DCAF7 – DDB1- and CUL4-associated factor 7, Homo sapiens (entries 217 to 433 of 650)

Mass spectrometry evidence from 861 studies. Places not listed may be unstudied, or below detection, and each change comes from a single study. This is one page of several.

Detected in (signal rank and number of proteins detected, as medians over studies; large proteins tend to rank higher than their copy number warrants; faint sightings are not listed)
- U937 cells | #2600 of 5800 (5 studies, 2300 to 3400)
- SeAx cells | #2000 of 3500 (1 study)
- urothelial tumoroids | #2100 of 3800 (1 study)
- LPS141 cells | #2700 of 6600 (1 study)
- MNT-1 cells | #2600 of 5800 (2 studies, 2500 to 2600)
- enteroids | #2700 of 6300 (1 study)
- left ventricle myocardium | #1800 of 2800 (1 study)
- white matter | #2800 of 6900 (1 study)
- OV231 cells | #2900 of 7200 (1 study)
- acute myeloid leukemia cells | #2200 of 4300 (1 study)
- cancer cell lines | #2800 of 6900 (2 studies, 2800 to 2900)
- A673 cells | #2600 of 5900 (2 studies, 2000 to 3200)
- OCI-Ly1 cells | #3000 of 7900 (1 study)
- pelvis bone marrow | #2500 of 5500 (1 study)
- MOLM-13 cells | #2600 of 5800 (3 studies, 2500 to 3200)
- myocardium | #2600 of 6000 (1 study)
- epidermis | #1700 of 2600 (1 study)
- iPSC-derived cardiomyocytes | #2700 of 6400 (4 studies, 2500 to 3300)
- RKO cells | #2600 of 5900 (7 studies, 1900 to 3600)
- OCI-AML5 cells | #2600 of 5900 (1 study)
- cardiac organoids | #2500 of 5200 (2 studies, 2200 to 2700)
- MDA-MB-468 cells | #2800 of 6700 (3 studies, 2200 to 3000)
- Huh7 cells | #3000 of 7500 (8 studies, middle half 2700 to 3100)
- Caco-2 cells | #2600 of 5700 (4 studies, 1700 to 2900)
- A549 cells (Homo sapiens with Severe acute respiratory syndrome coronavirus 2) | #2600 of 5500 (2 studies, 2200 to 2900)
- KGN cells | #2300 of 4600 (2 studies)
- fibroblasts (Homo sapiens with human cytomegalovirus) | #2800 of 6600 (1 study)
- umbilical vein endothelial cells | #2700 of 6200 (2 studies, 1600 to 3800)
- LX-2 cells | #3000 of 7300 (2 studies, 2600 to 3300)
- pancreatic stellate cells | #2300 of 4200 (1 study)
- platelets | #2100 of 3500 (3 studies, 1700 to 2400)
- liver metastasis | #2900 of 7000 (1 study)
- OCI-AML3 cells | #2500 of 5100 (2 studies, 2400 to 2500)
- cholangiocytes | #3000 of 7500 (1 study)
- fibroblasts (Homo sapiens with Human betaherpesvirus 5) | #2900 of 6900 (1 study)
- gastric cancer cell lines | #3000 of 7500 (1 study)
- SKM-1 cells | #2700 of 6000 (1 study)
- aortic endothelial cells | #2700 of 6100 (2 studies, 2200 to 3300)
- Panc-1 cells | #3000 of 7200 (4 studies, 2100 to 3400)
- MEG-01 cells | #3000 of 7300 (2 studies, 2700 to 3300)
- DU145 cells | #2800 of 6200 (2 studies, 2700 to 2800)
- LS1034 cells | #3100 of 7900 (1 study)
- keratinocytes | #2400 of 4600 (2 studies, 2000 to 2800)
- colon organoids | #3000 of 7500 (1 study)
- AML cells | #2700 of 5800 (4 studies, 1600 to 3400)
- BT-549 cells | #3000 of 7000 (3 studies, 1900 to 3500)
- A375 cells | #2800 of 6200 (9 studies, middle half 2700 to 2800)
- blood | #2100 of 3400 (1 study)
- GP2d cells | #2800 of 6200 (1 study)
- SKOV3-IP1 cells | #2800 of 6300 (1 study)
- glioma stem cells | #3300 of 8500 (2 studies, 3000 to 3600)
- 22Rv1 cells | #2600 of 5200 (7 studies, 1500 to 3000)
- SU.86.86 cells | #3200 of 7900 (1 study)
- exocrine pancreas | #2900 of 6700 (1 study)
- MFM223 and MDA-MB-231 cells | #3000 of 6900 (1 study)
- LOUCY cells | #2200 of 3600 (1 study)
- RC-K8 cells | #3200 of 7800 (1 study)
- brain endothelial cells | #3300 of 8500 (1 study)
- MM.1S cells | #2900 of 6400 (6 studies, 2200 to 3200)
- granulosa cells | #2600 of 5200 (2 studies, 2400 to 2800)
- urothelial tumor cells | #2200 of 3700 (1 study)
- AC16 cells (Homo sapiens with Severe acute respiratory syndrome coronavirus 2) | #2400 of 4400 (1 study)
- VCaP cells | #2800 of 6300 (2 studies, 2500 to 3200)
- Ewing sarcoma cells | #3100 of 7300 (1 study)
- NCI-H2030 cells | #2700 of 5600 (2 studies, 2200 to 3200)
- THP-1 cells (Homo sapiens with Semliki Forest virus) | #2500 of 4900 (1 study)
- HFFF-TERT fibroblasts (Homo sapiens with human cytomegalovirus) | #2800 of 5800 (1 study)
- foreskin fibroblasts | #3100 of 7200 (1 study)
- stem cell-derived islets | #2500 of 4700 (1 study)
- osteosarcoma cells | #3100 of 7100 (1 study)
- NBL-S cells | #2300 of 3900 (1 study)
- pancreatic duct-like organoids | #2600 of 5000 (2 studies, 2200 to 2900)
- JeKo-1 cells | #2700 of 5500 (1 study)
- PEER cells | #2100 of 3400 (1 study)
- HMC3 cells | #3300 of 8100 (2 studies, 2900 to 3700)
- GSC456 glioblastoma stem cells | #3100 of 7000 (1 study)
- chronic lymphocytic leukemia cells | #2300 of 4000 (2 studies, 1700 to 2900)
- imBMEP-A cells | #2200 of 3500 (1 study)
- liver endothelial cells | #3400 of 8400 (1 study)
- pancreatic islets | #3100 of 6900 (1 study)
- lung | #3200 of 7300 (4 studies, 2700 to 3600)
- AsPC-1 cells | #3000 of 6700 (1 study)
- left ventricle | #3000 of 6700 (2 studies, 2900 to 3200)
- HEL cells | #2700 of 5500 (1 study)
- MOLT-16 cells | #2100 of 3400 (1 study)
- colorectal adenoma | #2700 of 5200 (2 studies, 1900 to 3400)
- MelJuSo cells | #3000 of 6700 (1 study)
- LS174T cells | #2600 of 4700 (2 studies, 2000 to 3100)
- OE19 cells | #2100 of 3200 (1 study)
- soleus muscle | #2200 of 3600 (1 study)
- ALL-SIL cells | #2100 of 3300 (1 study)
- EA.hy926 cells | #3300 of 7900 (2 studies, 3200 to 3400)
- tonsil | #2600 of 5000 (1 study)
- hTERT RPE-1 cells | #3200 of 7100 (3 studies, 1700 to 3800)
- prefrontal cortex | #3500 of 8500 (1 study)
- WaGa cells (Homo sapiens with Merkel cell polyomavirus) | #2400 of 4000 (1 study)
- Expi293F cells | #2200 of 3400 (1 study)
- blood outgrowth endothelial cells | #3400 of 8300 (1 study)
- NCI-H929 cells | #3500 of 8500 (1 study)
- cardiac endothelial cells | #3400 of 8400 (1 study)
- T cells | #2600 of 4800 (4 studies, 2300 to 3000)
- A549 cells (Homo sapiens with Influenza A virus) | #3500 of 8600 (3 studies, 2200 to 3900)
- skull bone marrow | #2500 of 4300 (1 study)
- A549 cells | #3200 of 7300 (18 studies, middle half 2700 to 3700)
- iPSC-derived cardiomyocyte differentiation culture | #2500 of 4400 (1 study)
- bronchial epithelial cells (Homo sapiens with Severe acute respiratory syndrome coronavirus 2) | #2800 of 5400 (1 study)
- MRC-5 cells | #2900 of 5900 (1 study)
- C-28/I2 cells | #2300 of 3800 (1 study)
- MRC-5 cells (Homo sapiens with Simian adenovirus Y25 with Severe acute respiratory syndrome coronavirus 2) | #2900 of 5900 (1 study)
- transplanted colon organoids | #2600 of 4700 (1 study)
- PNT1A cells | #2800 of 5300 (1 study)
- Hs 578T cells | #2900 of 5600 (2 studies, 1700 to 4000)
- peripheral blood mononuclear cells | #3000 of 6100 (4 studies, 2100 to 3200)
- iPSC-derived microglia | #3100 of 6700 (2 studies, 2200 to 4100)
- HT-1080 cells | #2700 of 5000 (5 studies, 2300 to 3200)
- Calu-3 cells | #3300 of 7400 (2 studies, 3100 to 3500)
- intestinal organoid monolayers (Homo sapiens with microbial community) | #3000 of 6300 (1 study)
- CD4+ CAR-T cells | #2700 of 5100 (1 study)
- BxPC-3 cells | #2200 of 3400 (2 studies)
- MIA PaCa-2 cells | #3000 of 6100 (7 studies, 2700 to 4100)
- Caco-2 cells (Homo sapiens with Severe acute respiratory syndrome coronavirus 2) | #3100 of 6300 (2 studies, 3000 to 3100)
- craniopharyngioma | #2800 of 5300 (1 study)
- colon | #2900 of 5800 (2 studies, 2000 to 3900)
- blood neutrophils | #2700 of 5000 (1 study)
- heart left ventricle | #3200 of 6800 (2 studies, 2500 to 3900)
- lung endothelial cells | #3600 of 8500 (1 study)
- pelvis | #2900 of 5400 (1 study)
- CaOV3 cells | #2800 of 5000 (1 study)
- skin fibroblasts | #2900 of 5700 (3 studies, 2200 to 3100)
- dental pulp stem cells | #2600 of 4400 (1 study)
- diffuse intrinsic pontine glioma cells | #2200 of 3300 (1 study)
- endothelial colony forming cells | #3500 of 8300 (1 study)
- HUVEC | #3100 of 6500 (5 studies, 2400 to 4300)
- HCC1937 cells | #2500 of 4100 (1 study)
- endometrium | #2500 of 4000 (1 study)
- SEM cells | #3500 of 8100 (1 study)
- SW1463 cells | #3600 of 8600 (1 study)
- kidney endothelial cells | #3600 of 8500 (1 study)
- substantia nigra | #2800 of 5000 (2 studies, 2600 to 3000)
- MDA-MB-231 cells | #3000 of 5800 (18 studies, middle half 2800 to 3500)
- cardiac fibroblasts | #2500 of 3900 (1 study)
- melanoma | #3400 of 7300 (3 studies, 2900 to 4500)
- differentiated neural progenitor cells | #3000 of 5900 (1 study)
- AMO-1 cells | #2900 of 5300 (1 study)
- ovarian tumor | #3400 of 7300 (3 studies, 2700 to 4000)
- EBC-1 cells | #3300 of 7100 (1 study)
- OMM2.5 cells | #2300 of 3400 (1 study)
- U2OS cells | #3400 of 7500 (8 studies, middle half 3000 to 3900)
- hippocampus | #2700 of 4800 (1 study)
- IGROV1 cells | #2900 of 5200 (1 study)
- A549-hACE2 cells | #3300 of 6700 (1 study)
- HepG2 cells | #3400 of 7200 (15 studies, middle half 2900 to 3800)
- KMS-34 cells | #2700 of 4700 (1 study)
- P12-ICHIKAWA cells | #2300 of 3300 (1 study)
- HMEC-1 cells | #2300 of 3300 (1 study)
- iPSC-derived astrocytes (Homo sapiens with JC polyomavirus) | #3500 of 7600 (1 study)
- dermal fibroblasts | #3100 of 6100 (4 studies, 740 to 3700)
- coronary artery endothelial cells | #2800 of 4800 (2 studies, 2500 to 3000)
- ACHN cells | #2400 of 3400 (1 study)
- bronchoalveolar lavage fluid | #2700 of 4600 (1 study)
- oral squamous cell carcinoma | #2700 of 4600 (1 study)
- BT-20 cells | #3100 of 6000 (2 studies, 2600 to 3700)
- cerebral cortex | #3000 of 5500 (4 studies, 2100 to 4100)
- metastatic pancreatic ductal adenocarcinoma tumor | #3400 of 7000 (1 study)
- peripheral blood leukemia cells | #3000 of 5600 (3 studies, 2800 to 3200)
- ARPE-19 cells | #3300 of 6600 (2 studies, 2400 to 4200)
- A431 cells | #3600 of 7900 (3 studies, 2600 to 4100)
- THP-1 macrophages (Homo sapiens with Vaccinia virus) | #3500 of 7200 (1 study)
- A549-hACE2 cells (Homo sapiens with Severe acute respiratory syndrome coronavirus 2) | #3300 of 6700 (1 study)
- Calu-3 cells (Homo sapiens with Severe acute respiratory syndrome coronavirus 2) | #3500 of 7400 (3 studies, 3200 to 3800)
- MDA-MB-415 cells | #2600 of 4000 (1 study)
- glioblastoma cells | #3400 of 6800 (4 studies, 2200 to 4700)
- monocyte-derived mature dendritic cells | #2500 of 3800 (1 study)
- MEL202 R625G-DEG cells | #3600 of 7900 (1 study)
- jejunal mucosa | #3300 of 6400 (1 study)
- microglia | #3500 of 7200 (1 study)
- temporal cortex | #2900 of 4800 (2 studies, 2700 to 3000)
- retinal pigment epithelium | #3500 of 7100 (1 study)
- jejunal enterocytes | #3200 of 6200 (1 study)
- giant cell tumor of bone cells | #3500 of 7000 (1 study)
- cerebellum | #2600 of 3800 (2 studies, 2400 to 2700)
- fibroblasts | #3400 of 6800 (5 studies, 2900 to 4800)
- SNU-387 cells | #3300 of 6300 (2 studies, 3100 to 3400)
- LM3 cells | #3000 of 5300 (1 study)
- H4 cells | #3000 of 5100 (1 study)
- DAOY cells | #3200 of 5900 (2 studies, 2100 to 4300)
- A549-ACE2 cells (Homo sapiens with Severe acute respiratory syndrome coronavirus 2) | #3000 of 5200 (3 studies, 1800 to 3700)
- osteoblasts | #3500 of 7100 (1 study)
- HFFF2 cells | #3400 of 6700 (1 study)
- brain | #2900 of 4900 (4 studies, 2500 to 3700)
- HCT-15 cells | #3200 of 5900 (2 studies, 2800 to 3600)
- tumor pericytes | #3200 of 5600 (1 study)
- THP-1 macrophages | #3100 of 5600 (4 studies, 2700 to 3500)
- breast | #3400 of 6600 (2 studies, 3300 to 3500)
- SK-MEL-147 cells | #3800 of 8000 (1 study)
- OVSAHO cells | #3000 of 5000 (1 study)
- OE33 cells | #3200 of 5500 (1 study)
- mature monocyte-derived dendritic cells (Homo sapiens with human herpesvirus 1) | #2600 of 3800 (1 study)
- U1 cells (Homo sapiens with Human immunodeficiency virus 1) | #3400 of 6400 (1 study)
- NCI-H1975 cells | #3800 of 7900 (1 study)
- SCC13 cells | #2800 of 4400 (1 study)
- cultured cancer cells | #4000 of 8300 (1 study)
- intestinal epithelial cell monolayers | #3200 of 5500 (1 study)
- HUVEC-CS cells | #3300 of 5900 (1 study)
- peripheral blood AML blasts | #3200 of 5500 (1 study)
- 2-cell embryo | #3400 of 6100 (1 study)
- monocyte-derived macrophages | #3300 of 5800 (4 studies, 2400 to 4300)
- cancer-associated fibroblasts | #3600 of 6700 (2 studies, 3300 to 3800)
- SK-OV-3 cells | #3000 of 4900 (2 studies, 2900 to 3200)
- KM12L4a cells | #3300 of 5600 (1 study)
- naive pluripotent stem cells | #2900 of 4300 (1 study)
- peripheral blood leukocytes | #2800 of 4100 (1 study)
- bone marrow mesenchymal stem cells | #3700 of 7100 (1 study)
- HaCaT cells (Homo sapiens with Human alphaherpesvirus 1) | #3300 of 5800 (1 study)
- fibroblasts (Homo sapiens with Murine respirovirus) | #3800 of 7300 (1 study)
- pancreatic neuroendocrine neoplasm | #3700 of 7000 (1 study)
- SK-MEL-239 cells | #3000 of 4700 (1 study)